# Uncharacterized protein YejA (yejA), Escherichia coli

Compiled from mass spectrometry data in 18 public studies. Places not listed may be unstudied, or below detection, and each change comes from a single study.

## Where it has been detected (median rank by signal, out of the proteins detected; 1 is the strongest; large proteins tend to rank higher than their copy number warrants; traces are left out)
* cultured cells — no. 1400 of 2300 (14 studies, middle half 1100 to 1600)
* biofilm — no. 1500 of 2500 (1 study)
* cultured cells (Escherichia coli with Escherichia virus T7) — no. 1800 of 2700 (1 study)

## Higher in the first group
* Escherichia coli BLR(DE3) cells grown in Luria Bertani broth; stationary phase (22 h) vs exponential phase (3 h): 12-fold (n=5)

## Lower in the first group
* Escherichia coli K-12 cells; editing-deficient IleRS vs wild-type IleRS, both with clpB deletion and valine added: 1.6-fold (n=4)